Hydrophilic acids and sugars in the hippocampus of naive Long Evans rats across development

Whole hippocampi from untrained Long Evans rats of both sexes, collected at postnatal days 1, 7, 17, 24 and 80, were extracted with methanol and profiled by untargeted metabolomics. This page pools the ages and covers very polar compounds separated by hydrophilic interaction chromatography and detected in negative ion mode. The animals were baseline controls in a study of hippocampal metabolism during learning at different ages.

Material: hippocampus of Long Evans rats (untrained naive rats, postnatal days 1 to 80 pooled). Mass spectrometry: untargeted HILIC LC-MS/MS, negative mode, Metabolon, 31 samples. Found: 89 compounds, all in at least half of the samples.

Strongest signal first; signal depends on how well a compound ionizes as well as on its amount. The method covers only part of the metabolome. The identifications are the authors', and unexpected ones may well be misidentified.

Compound	Found in
Malic acid	31/31
Lactic acid	31/31
myo-Inositol	31/31
3-Hydroxy-3-methylglutaric acid	31/31
Threonic acid	31/31
Oxalic acid	31/31
Erythronic acid	31/31
Fumaric acid	31/31
Uracil	31/31
UDP-N-acetylglucosamine or UDP-N-acetylgalactosamine	31/31
2-Oxoglutaric acid	31/31
Glyceric acid	31/31
2-Hydroxyglutaric acid	31/31
Glucose	31/31
Allantoin	31/31
Malonic acid	31/31
Acetylphosphate	31/31
Glucose 6-phosphate	31/31
Orotic acid	31/31
Mannitol or Sorbitol	31/31
N-Acetylalanine	31/31
Arabonic acid or Xylonic acid	31/31
Ribose	31/31
Ribulonic acid or Xylulonic acid	31/31
Ribonic acid	31/31
IMP	23/31
Ribose 1-phosphate	31/31
Gly-Asp	31/31
Gulonic acid	31/31
3-Hydroxyadipic acid	31/31
3-Hydroxybutyric acid	31/31
Glutaric acid	31/31
Gluconic acid	31/31
Pyruvic acid	31/31
Methylmalonic acid	31/31
Fructose	31/31
Methylsuccinic acid	31/31
Mannose 6-phosphate	31/31
Ribose 5-phosphate	24/31
2-Hydroxybutyric acid or 2-Hydroxyisobutyric acid	31/31
chiro-Inositol	31/31
3-Hydroxyisobutyric acid	31/31
Mannose	30/31
Ser-Gly	31/31
CMP-N-acetylneuraminic acid	31/31
2-Hydroxyisovaleric acid	28/31
Arabinose	31/31
allo-Threonine	31/31
Arabitol or Xylitol	31/31
CDP-ethanolamine	31/31
CDP-choline	31/31
Maltose	31/31
Sedoheptulose	28/31
2-Aminoadipic acid	31/31
UDP-glucose	30/31
alpha-Ketoglutaramate	21/31
Azelaic acid	31/31
Glucuronic acid	31/31
Gly-Glu	31/31
3-Hydroxyisovaleric acid	31/31
Cytidine 2',3'-cyclic phosphate	31/31
2-Hydroxyadipic acid	27/31
Methylphosphate	31/31
N-Acetylglucosamine 6-phosphate	31/31
Pantetheine	31/31
Orotidine	31/31
Galactitol	31/31
Xylulose 5-phosphate	30/31
UDP-galactose	30/31
Gly-Ser	31/31
Ribulose 5-phosphate	30/31
Ethylmalonic acid	29/31
Ribulose or Xylulose	26/31
N-Acetylglucosamine 1-phosphate	31/31
Adipic acid	27/31
Ribitol	31/31
Erythritol	30/31
3-Methyl-2-oxobutanoic acid	19/31
Isocitric lactone	28/31
Glucosamine 6-phosphate	23/31
2-Hydroxylignoceric acid	16/31
Pimelic acid	27/31
Galactose 1-phosphate	21/31
3-Methylglutaric acid or 2-Methylglutaric acid	21/31
N-Formylanthranilic acid	17/31
3-Methylglutaconic acid	31/31
3-Hydroxy-2-ethylpropionic acid	17/31
GDP-fucose	24/31
Cysteic acid	18/31

Malic acid, lactic acid and myo-inositol top the list, reflecting citric acid cycle and glycolytic intermediates together with the abundant brain osmolyte myo-inositol. Lactate levels in brain tissue can rise quickly after death, so its rank partly reflects handling time. Sugar phosphates and nucleotide sugars such as glucose 6-phosphate and UDP-N-acetylglucosamine are also detected.